Title: TG 20:2_34:1

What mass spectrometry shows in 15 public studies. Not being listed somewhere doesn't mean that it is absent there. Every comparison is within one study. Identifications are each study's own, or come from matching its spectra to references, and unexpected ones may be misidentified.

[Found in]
- blood plasma (Homo sapiens) | 4 studies
- liver (Mus musculus) | 2 studies
- blood serum (Homo sapiens) | 1 study
- umbilical cord blood plasma (Homo sapiens) | 1 study
- MCF-7 cells (Homo sapiens) | 1 study
- T-47D cells (Homo sapiens) | 1 study
- A549 cells (Homo sapiens) | 1 study
- T3M4 cells (Homo sapiens) | 1 study
- bone marrow-derived macrophages (Mus musculus) | 1 study
- liver tumor (Mus musculus) | 1 study
- blood plasma (Mus musculus) | 1 study
- liver (Rattus norvegicus) | 1 study

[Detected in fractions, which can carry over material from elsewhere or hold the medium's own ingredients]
- SH-SY5Y cells, endolysosomes (Homo sapiens) | 1 study

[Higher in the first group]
- bone marrow-derived macrophages from male C57BL/6J mice | acetylated LDL preload vs untreated | 18× (n=4)
- bone marrow-derived macrophages from male C57BL/6J mice | TLR3 ligand (48 h) vs untreated | 21× (n=4)
- bone marrow-derived macrophages from male C57BL/6J mice | TLR4 ligand (48 h) vs untreated | 27× (n=4)
- bone marrow-derived macrophages from male C57BL/6J mice | TLR7 ligand (48 h) vs untreated | 2.3× (n=4); this study has 6 more such comparisons
- bone marrow-derived macrophages differentiated in culture from C57BL/6J mice | TLR3 ligand (24 h) vs untreated | 3.2× (n=4)
- bone marrow-derived macrophages differentiated in culture from C57BL/6J mice | TLR4 ligand (24 h) vs untreated | 1.7× (n=4)
- bone marrow-derived macrophages differentiated in culture from C57BL/6J mice | TLR2 ligand (48 h) vs untreated | 1.6× (n=4)
- bone marrow-derived macrophages differentiated in culture from C57BL/6J mice | TLR3 ligand (48 h) vs untreated | 15× (n=4); this study has 2 more such comparisons
- bone marrow-derived macrophages from C57BL/6J mice | TLR2 ligand (48 h) vs untreated, wild type | 1.8× (n=4)
- bone marrow-derived macrophages from C57BL/6J mice | TLR3 ligand (48 h) vs untreated, wild type | 9.9× (n=3)
- bone marrow-derived macrophages from C57BL/6J mice | TLR4 ligand (48 h) vs untreated, wild type | 6.5× (n=4)
- bone marrow-derived macrophages from C57BL/6J mice | TLR2 ligand (48 h) vs untreated, TRIF knockout | 1.6× (n=4)
- bone marrow-derived macrophages from C57BL/6J mice | TLR4 ligand (48 h) vs untreated, TRIF knockout | 3.4× (n=3)
- bone marrow-derived macrophages from C57BL/6J mice | TLR2 ligand (48 h) vs untreated | 2× (n=4)
- bone marrow-derived macrophages from C57BL/6J mice | TLR3 ligand (48 h) vs untreated | 26× (n=4)
- bone marrow-derived macrophages from C57BL/6J mice | TLR4 ligand (48 h) vs untreated | 9.2× (n=4)
- bone marrow-derived macrophages from C57BL/6J mice | TLR7 ligand (48 h) vs untreated | 5.4× (n=4); this study has 2 more such comparisons
- bone marrow-derived macrophages from C57BL/6J mice, wild-type | interferon-gamma vs untreated | 1.8× (n=4)
- bone marrow-derived macrophages from C57BL/6J mice, wild-type | TLR3 ligand vs untreated | 7.1× (n=4)
- bone marrow-derived macrophages from C57BL/6J mice, wild-type | TLR4 ligand vs untreated | 2.6× (n=4)
- bone marrow-derived macrophages from C57BL/6J mice, wild-type | TLR4 ligand plus interferon-gamma vs untreated | 6.5× (n=4); this study has 2 more such comparisons
- liver of adult male C57BL/6N mice | high fat diet vs control diet, both PBS injected | 9× (n=4)
- liver of adult male mice | chronic 10% CCl4 vs olive oil control | 2.1× (n=6)
- human MCF-7 breast cancer cells | palbociclib (200 nM, 7 days) vs DMSO | 1.8× (n=4)
- human MCF-7 breast cancer cells | giredestrant plus palbociclib (7 days) vs DMSO | 3.8× (n=4)

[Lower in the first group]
- plasma of mice bearing A375 human melanoma xenografts | LCT-MCT ketogenic diet vs control diet | 1.7× (n=10)
- human T-47D breast cancer cells | giredestrant plus palbociclib (7 days) vs DMSO | 1.8× (n=4)